# SM 18:2;O2/18:1

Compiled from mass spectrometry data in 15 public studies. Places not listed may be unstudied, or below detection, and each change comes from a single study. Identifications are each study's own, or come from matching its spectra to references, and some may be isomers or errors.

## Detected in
  blood plasma (Homo sapiens)  4 studies
  blood plasma (Mus musculus)  4 studies
  blood serum (Homo sapiens)  2 studies
  dried blood spots (Homo sapiens)  1 study
  superior frontal grey matter (Homo sapiens)  1 study
  superior frontal white matter (Homo sapiens)  1 study
  superior parietal grey matter (Homo sapiens)  1 study
  superior parietal white matter (Homo sapiens)  1 study
  HT-1080 cells (Homo sapiens)  1 study
  heart ventricle (Mus musculus)  1 study

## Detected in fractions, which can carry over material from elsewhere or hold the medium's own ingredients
  skeletal muscle, mitochondria (Homo sapiens)  1 study
  kidney cortex, mitochondria (Rattus norvegicus)  1 study

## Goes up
  human feces | colorectal cancer vs healthy controls | 4.1x (n=30)

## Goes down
  blood plasma of 26-week-old female mice | alkylglycerol diet vs standard chow, in dilated cardiomyopathy | 1.7x (n=7)
  blood plasma of 26-week-old female mice | alkylglycerol diet vs standard chow, in non-transgenic mice | 2.2x (n=11)
  ventricles of approximately 20-week-old female FVB/N mice | caPI3K transgene (homozygous) vs non-transgenic, females | 1.5x (n=12)